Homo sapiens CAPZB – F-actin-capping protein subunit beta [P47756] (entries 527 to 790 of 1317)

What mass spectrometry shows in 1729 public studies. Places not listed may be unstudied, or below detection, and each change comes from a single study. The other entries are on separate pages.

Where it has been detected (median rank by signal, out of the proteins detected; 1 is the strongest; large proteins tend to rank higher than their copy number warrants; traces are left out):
  skeletal muscle organoids | #200 of 920 (1 study)
  organotypic epidermis | #530 of 6700 (1 study)
  Calu-3 cells | #560 of 7400 (2 studies, 440 to 680)
  myoblasts (Homo sapiens with Zika virus) | #380 of 3300 (1 study)
  U-87 MG cells | #470 of 5200 (4 studies, 320 to 970)
  jejunal mucosa | #530 of 6400 (1 study)
  H226 cells | #370 of 3100 (1 study)
  HGEK-16 gingival keratinocytes (Homo sapiens with Aggregatibacter aphrophilus) | #380 of 3300 (1 study)
  SW48 cells | #380 of 3400 (1 study)
  Caki-2 cells | #300 of 2100 (2 studies, 280 to 320)
  Expi293F cells | #390 of 3400 (1 study)
  UPMM2 cells | #360 of 3000 (1 study)
  MDA-MB-415 cells | #420 of 4000 (1 study)
  induced pluripotent stem cells | #550 of 7000 (20 studies, middle half 370 to 630)
  low-grade serous ovarian carcinoma cell lines | #490 of 5500 (1 study)
  jejunal enterocytes | #520 of 6200 (1 study)
  pluripotent stem cells | #500 of 5600 (1 study)
  NCI-H2030 cells | #500 of 5600 (2 studies, 440 to 570)
  HCT116 cells | #480 of 5100 (34 studies, middle half 370 to 550)
  exocrine pancreas | #520 of 5800 (2 studies, 450 to 580)
  epidermal keratinocytes | #370 of 2900 (3 studies, 340 to 380)
  A549 cells (Homo sapiens with Severe acute respiratory syndrome coronavirus 2) | #430 of 4100 (4 studies, 410 to 490)
  tonsil | #410 of 3600 (2 studies, 380 to 430)
  stem cell-derived cerebral organoids | #510 of 5600 (1 study)
  prefrontal cortex | #280 of 1600 (3 studies, 260 to 360)
  SK-N-SH cells (Homo sapiens with West Nile virus) | #390 of 3200 (1 study)
  lymph node perfusate | #260 of 1500 (1 study)
  terminal ileum | #270 of 1500 (1 study)
  SH-SY5Y cells | #580 of 7100 (16 studies, middle half 300 to 650)
  MO3.13 cells | #310 of 2000 (3 studies, 160 to 340)
  skin | #340 of 2400 (14 studies, middle half 300 to 390)
  SK-N-SH cells | #400 of 3300 (1 study)
  gastric tumor tissue immune cells | #280 of 1600 (1 study)
  HGEK-16 gingival keratinocytes (Homo sapiens with Aggregatibacter aphrophilus with Aggregatibacter actinomycetemcomitans) | #400 of 3300 (1 study)
  N/TERT-1 keratinocytes | #570 of 6900 (1 study)
  MOLT-4 cells | #520 of 5600 (2 studies, 490 to 540)
  fibroblasts (Homo sapiens with human cytomegalovirus) | #560 of 6600 (1 study)
  articular chondrocytes | #440 of 4000 (2 studies, 430 to 440)
  lymphoblastoid cells | #420 of 3600 (2 studies, 360 to 470)
  iris | #360 of 2800 (1 study)
  HEK293A cells | #460 of 4400 (1 study)
  embryoid bodies | #590 of 7200 (1 study)
  pancreatic neuroendocrine neoplasm | #580 of 7000 (1 study)
  esophageal epithelium | #350 of 2500 (1 study)
  NCI-H23 cells | #520 of 5400 (2 studies, 330 to 700)
  endothelial cells | #360 of 2700 (2 studies, 350 to 370)
  visceral adipose tissue | #330 of 2300 (3 studies, 310 to 450)
  pancreatic islets | #480 of 4700 (3 studies, 380 to 640)
  GP2d cells | #550 of 6200 (1 study)
  Tig120 fibroblasts | #410 of 3500 (1 study)
  wound fluid | #190 of 750 (1 study)
  GSC456 glioblastoma stem cells | #590 of 7000 (1 study)
  CHLA-266 cells | #370 of 2700 (1 study)
  LM3 cells | #510 of 5300 (1 study)
  HGEK-16 gingival keratinocytes | #390 of 3100 (1 study)
  H1975 cells | #390 of 3000 (1 study)
  exocrine pancreas parenchyma | #350 of 2500 (1 study)
  vertebra bone marrow | #520 of 5400 (1 study)
  HFE145 cells | #350 of 2400 (1 study)
  22Rv1 cells | #510 of 5100 (9 studies, middle half 350 to 560)
  right atrium | #520 of 5200 (2 studies, 360 to 680)
  dermis | #340 of 2300 (3 studies, 290 to 430)
  A673 cells | #550 of 5900 (2 studies, 420 to 680)
  drain fluid | #280 of 1500 (1 study)
  SeAx cells | #420 of 3500 (1 study)
  cerebral cortex | #490 of 4600 (6 studies, 360 to 600)
  colorectal cancer organoids | #490 of 4600 (4 studies, 330 to 510)
  SF188 cells | #380 of 2800 (1 study)
  carotid artery | #260 of 1300 (2 studies, 210 to 300)
  HEK293T cells | #510 of 4900 (49 studies, middle half 390 to 660)
  patient-derived glioblastoma cells | #460 of 4100 (1 study)
  rectal cancer | #460 of 4000 (1 study)
  Huh-7 Lunet cells | #380 of 2700 (1 study)
  KM12L4a cells | #550 of 5600 (1 study)
  anterior lens capsule | #540 of 5500 (1 study)
  SK-MEL-239 cells | #500 of 4700 (1 study)
  bronchoalveolar lavage fluid | #310 of 1800 (5 studies, 180 to 420)
  synovial fibroblasts | #470 of 4100 (2 studies, 200 to 740)
  MCF10A cells | #430 of 3400 (11 studies, middle half 370 to 510)
  carotid atherosclerotic plaque | #400 of 3000 (2 studies, 370 to 440)
  dentate gyrus | #510 of 4900 (1 study)
  HFE cells | #300 of 1700 (1 study)
  iPSC-derived cardiac cells | #610 of 6800 (1 study)
  PC-3 and PC-3M cells | #380 of 2600 (1 study)
  reticulocytes | #250 of 1200 (1 study)
  arterial media | #190 of 670 (1 study)
  HMC3 cells | #660 of 8100 (2 studies, 390 to 940)
  MelJuSo cells | #520 of 5000 (2 studies, 380 to 670)
  oocytes | #320 of 1900 (1 study)
  teratoma | #430 of 3400 (1 study)
  HEK293 cells | #540 of 5400 (53 studies, middle half 480 to 640)
  pancreatic cancer cells | #590 of 6300 (3 studies, 560 to 1100)
  SUIT-2 cells | #360 of 2300 (2 studies, 350 to 360)
  iPSC-derived endothelial cells | #610 of 6700 (1 study)
  BT12 cells | #360 of 2400 (1 study)
  SEM cells | #670 of 8100 (1 study)
  pancreatic ductal adenocarcinoma cells | #280 of 1400 (1 study)
  HaCaT cells (Homo sapiens with Human alphaherpesvirus 1) | #570 of 5800 (1 study)
  mural thrombus | #310 of 1700 (1 study)
  saliva | #210 of 780 (10 studies, middle half 190 to 260)
  SW480 and SW620 cells | #450 of 3700 (1 study)
  gingival crevicular fluid (Homo sapiens with microbial community) | #370 of 2500 (1 study)
  ChiPS4 cells | #470 of 3900 (1 study)
  T-REx-293 cells | #630 of 7100 (2 studies, 620 to 650)
  iPSC-derived neuronal cells | #660 of 7600 (1 study)
  neuroblastoma cells | #300 of 1600 (3 studies, 230 to 330)
  germinal vesicle oocytes | #590 of 6000 (1 study)
  surgical drain fluid | #310 of 1700 (1 study)
  ocular surface | #300 of 1600 (1 study)
  SK-HEP-1 cells | #460 of 3600 (1 study)
  thyroid gland | #480 of 4000 (3 studies, 440 to 490)
  143B cells | #520 of 4500 (1 study)
  differentiated neurons | #440 of 3200 (1 study)
  lymph node | #350 of 2000 (1 study)
  SK-N-BE(2) cells (Homo sapiens with Human alphaherpesvirus 3) | #580 of 5600 (1 study)
  NUGC cells | #370 of 2200 (1 study)
  myospheres | #380 of 2500 (1 study)
  RT-112 cells | #390 of 2600 (2 studies, 340 to 440)
  subcutaneous adipose tissue | #430 of 3100 (4 studies, 320 to 1300)
  MKN cells | #370 of 2200 (1 study)
  HEK293T cells (Homo sapiens with Human immunodeficiency virus 1) | #220 of 800 (1 study)
  WM-266-4 cells | #390 of 2500 (1 study)
  sonicate fluid | #340 of 1900 (2 studies, 320 to 360)
  HFFF-TERT fibroblasts | #650 of 6900 (2 studies, 440 to 860)
  intervertebral disc (Homo sapiens with Mycobacterium tuberculosis) | #290 of 1400 (1 study)
  breast | #400 of 2600 (5 studies, 330 to 590)
  heart left ventricle | #440 of 3100 (5 studies, 350 to 750)
  sural nerve | #240 of 920 (1 study)
  nasal epithelium ALI culture | #520 of 4300 (1 study)
  fibroblasts (Homo sapiens with Murine respirovirus) | #680 of 7300 (1 study)
  ileal surface epithelium | #260 of 1100 (1 study)
  urothelial tumor cells | #490 of 3700 (1 study)
  H4 neuroglioma cells | #470 of 3500 (1 study)
  A431/CCKBR cells | #480 of 3500 (1 study)
  Panc 10.05 cells | #590 of 5500 (1 study)
  left ventricle myocardium | #410 of 2700 (3 studies, 280 to 1300)
  meninges | #420 of 2800 (2 studies, 170 to 670)
  3D intestinal model | #260 of 1100 (1 study)
  type 2 skeletal muscle fibers | #350 of 1900 (1 study)
  KMS-34 cells | #550 of 4700 (1 study)
  pancreatic stroma | #360 of 2000 (1 study)
  nasal mucosa | #400 of 2400 (2 studies, 360 to 440)
  HFFF-TERT fibroblasts (Homo sapiens with Vaccinia virus) | #670 of 6900 (2 studies, 480 to 870)
  JSQ-3 cells | #460 of 3300 (1 study)
  nasal epithelium ALI culture (Homo sapiens with Severe acute respiratory syndrome coronavirus 2) | #530 of 4300 (1 study)
  epidermis | #350 of 1900 (5 studies, 220 to 430)
  293T cells (Homo sapiens with Severe acute respiratory syndrome coronavirus 2) | #710 of 7600 (1 study)
  medulla-derived Silk-Ovarioids | #200 of 580 (1 study)
  RD cells (Homo sapiens with Enterovirus A71) | #420 of 2600 (1 study)
  HCT-15 cells | #630 of 5900 (2 studies, 510 to 750)
  RH36 cells | #540 of 4300 (1 study)
  K029A cells | #680 of 6600 (1 study)
  HaCaT cells | #390 of 2200 (10 studies, middle half 340 to 420)
  middle temporal gyrus | #480 of 3200 (1 study)
  Huh7 cells (Homo sapiens with SARS coronavirus) | #680 of 6500 (1 study)
  SK-BR-3 cells | #630 of 5600 (3 studies, 320 to 1000)
  mesangial cells | #700 of 6800 (1 study)
  sensorimotor cortex | #480 of 3200 (1 study)
  substantia nigra | #590 of 4800 (3 studies, 340 to 900)
  adipocytes | #520 of 3700 (2 studies, 280 to 760)
  amnion | #390 of 2100 (1 study)
  Calu-3 cells (Homo sapiens with Severe acute respiratory syndrome coronavirus 2) | #730 of 7400 (4 studies, 450 to 990)
  cerebellum | #520 of 3700 (5 studies, 330 to 770)
  heart | #510 of 3500 (4 studies, 250 to 1200)
  T47D cells | #560 of 4300 (8 studies, middle half 290 to 790)
  Merkel cell carcinoma xenograft tumor (Homo sapiens with Mus musculus) | #890 of 11000 (1 study)
  pelvis bone marrow | #640 of 5500 (1 study)
  frontal lobe | #470 of 3000 (1 study)
  HBLAK cells | #430 of 2400 (1 study)
  abdominal aorta | #210 of 600 (1 study)
  hepatic progenitor cells | #510 of 3400 (1 study)
  Caco-2 cells (Homo sapiens with Severe acute respiratory syndrome coronavirus 2) | #620 of 5100 (4 studies, 330 to 710)
  endometrial stromal cells | #310 of 1300 (1 study)
  frontal cortex | #520 of 3500 (6 studies, 340 to 700)
  kidney stone | #180 of 400 (1 study)
  A549-hACE2 cells | #720 of 6700 (1 study)
  CuFi-5 cells | #530 of 3700 (1 study)
  Caco-2 cells | #590 of 4500 (7 studies, 500 to 670)
  ventricular zone | #450 of 2600 (1 study)
  tumor | #700 of 6200 (1 study)
  PSN1 cells | #830 of 8900 (1 study)
  HepAD38 cells | #580 of 4400 (1 study)
  H4 cells | #630 of 5100 (1 study)
  HD-MB03 cells | #580 of 4300 (2 studies, 560 to 600)
  type 1 skeletal muscle fibers | #380 of 1900 (1 study)
  QBI-293 cells | #750 of 7000 (1 study)
  bone marrow plasma cells | #630 of 4900 (2 studies, 260 to 1000)
  high-grade glioma | #530 of 3500 (2 studies, 450 to 610)
  lung airway cells | #350 of 1500 (1 study)
  kidney | #490 of 3000 (9 studies, middle half 370 to 650)
  femoral artery | #540 of 3600 (1 study)
  HSMM-C3 cells | #580 of 4100 (1 study)
  UPMD2 cells | #510 of 3200 (1 study)
  SW1990 cells | #760 of 7000 (1 study)
  tubulointerstitium | #330 of 1300 (1 study)
  A549-hACE2 cells (Homo sapiens with Severe acute respiratory syndrome coronavirus 2) | #750 of 6700 (1 study)
  dental pulp | #270 of 870 (1 study)
  myocardium | #490 of 2800 (1 study)
  menstrual blood-derived mesenchymal stem cells | #330 of 1300 (1 study)
  LNCaP cells | #650 of 5000 (8 studies, middle half 580 to 790)
  MNT-1 cells | #700 of 5800 (2 studies, 340 to 1100)
  intrahepatic cholangiocarcinoma cell lines | #480 of 2700 (1 study)
  Ewing sarcoma xenograft tumors (Homo sapiens with Mus musculus) | #690 of 5600 (1 study)
  iPS cells | #580 of 3800 (4 studies, 500 to 660)
  proximal tubular epithelial cells | #740 of 6400 (1 study)
  articular cartilage | #570 of 3800 (2 studies, 260 to 880)
  mitral valve | #510 of 3000 (1 study)
  endometrial organoids | #310 of 1100 (1 study)
  A549 cells (Homo sapiens with Human adenovirus C serotype 5) | #710 of 5600 (1 study)
  metastatic tumor | #430 of 2100 (1 study)
  primary hepatocytes | #660 of 4900 (3 studies, 620 to 870)
  LNCaP-abl cells | #410 of 1900 (1 study)
  epiretinal membrane | #320 of 1200 (1 study)
  white matter | #480 of 2600 (5 studies, 360 to 550)
  Huh1 cells | #730 of 5900 (2 studies, 420 to 1000)
  paraganglioma | #560 of 3500 (1 study)
  ReN-derived astrocytes | #460 of 2300 (1 study)
  induced hepatocytes | #740 of 5900 (1 study)
  OCI cells | #520 of 2900 (1 study)
  MKN45 cells | #480 of 2400 (1 study)
  tear fluid and conjunctival cells | #320 of 1100 (1 study)
  acute myeloid leukemia cells | #640 of 4300 (1 study)
  RMG-1 cells | #490 of 2500 (1 study)
  vagina (microbial community with Homo sapiens) | #220 of 520 (1 study)
  red blood cells | #250 of 650 (6 studies, 170 to 310)
  kidney tubulointerstitium | #810 of 6800 (1 study)
  retina | #630 of 4100 (2 studies, 490 to 770)
  WaGa cells (Homo sapiens with Merkel cell polyomavirus) | #640 of 4200 (1 study)
  NCI-H929 cells | #910 of 8500 (1 study)
  cortical plate | #510 of 2600 (1 study)
  right atrial appendage | #630 of 3900 (1 study)
  left atrial appendage | #470 of 2200 (1 study)
  temporal lobe | #610 of 3800 (1 study)
  endometrium | #640 of 4000 (1 study)
  PNT1A cells | #740 of 5300 (1 study)
  craniopharyngioma | #610 of 3600 (1 study)
  pheochromocytoma cells | #610 of 3600 (1 study)
  sputum | #380 of 1400 (4 studies, 260 to 420)
  skin tumor | #600 of 3500 (2 studies, 250 to 960)
  occipital cortex | #630 of 3800 (1 study)
  cortex-derived Silk-Ovarioids | #250 of 580 (1 study)
  HSC-6 cells | #580 of 3200 (1 study)
  LUHMES cells | #710 of 4700 (2 studies, 620 to 790)
  bone marrow stromal cells | #550 of 2800 (2 studies, 170 to 920)
  breast cell lines | #500 of 2300 (1 study)
  liver | #710 of 4700 (21 studies, middle half 540 to 920)
  naive pluripotent stem cells | #680 of 4300 (1 study)
  prostate | #530 of 2500 (4 studies, 250 to 770)
  CHME3 cells | #640 of 3800 (1 study)
  H292 cells | #430 of 1700 (1 study)
  parietal cortex | #640 of 3700 (1 study)
  OE33 cells | #710 of 4600 (2 studies, 660 to 750)
  alveolar type 2 epithelial cells | #540 of 2600 (1 study)
  iPSC-derived skeletal muscle cells | #360 of 1200 (1 study)
  TIG-3 cells | #860 of 6700 (1 study)
  H1688 cells | #490 of 2200 (1 study)
  SCC-25 cells | #600 of 3300 (1 study)
  urothelial tumoroids | #650 of 3800 (1 study)
  glioblastoma tumor | #590 of 3100 (1 study)
  uterosacral ligament | #310 of 870 (1 study)
  pancreas | #640 of 3600 (6 studies, 510 to 1200)
  MKL-1 cells (Homo sapiens with Merkel cell polyomavirus) | #670 of 3900 (1 study)
  BeWo b30 cells | #680 of 4000 (1 study)
  293T cells | #790 of 5400 (2 studies, 730 to 840)